## Serglycin knockout versus wild-type secretome in M1-polarized human THP-1 macrophages

Serglycin is a granule proteoglycan in immune cells that helps package and release inflammatory mediators such as TNF and chemokines. Wild-type and serglycin-knockout THP-1 cells were differentiated with PMA and polarized for 24 h with LPS and interferon-γ toward a pro-inflammatory M1 state. The proteins they released into serum-free medium were then compared.

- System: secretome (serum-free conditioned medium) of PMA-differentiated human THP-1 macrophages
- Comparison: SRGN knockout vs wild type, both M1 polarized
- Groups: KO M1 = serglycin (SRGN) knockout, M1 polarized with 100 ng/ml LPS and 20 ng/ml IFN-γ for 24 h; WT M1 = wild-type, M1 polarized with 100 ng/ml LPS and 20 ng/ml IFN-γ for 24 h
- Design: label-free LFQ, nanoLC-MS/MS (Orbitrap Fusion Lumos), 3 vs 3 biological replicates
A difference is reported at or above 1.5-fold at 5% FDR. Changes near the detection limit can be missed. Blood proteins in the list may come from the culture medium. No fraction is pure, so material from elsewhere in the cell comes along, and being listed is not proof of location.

Of 1238 proteins compared, none was higher and 1 lower in “KO M1” than in “WT M1”.

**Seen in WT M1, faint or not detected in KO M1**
Serglycin (SRGN): 3/3 replicates.

Serglycin was not detected in knockout medium, but it was measured in every wild-type sample.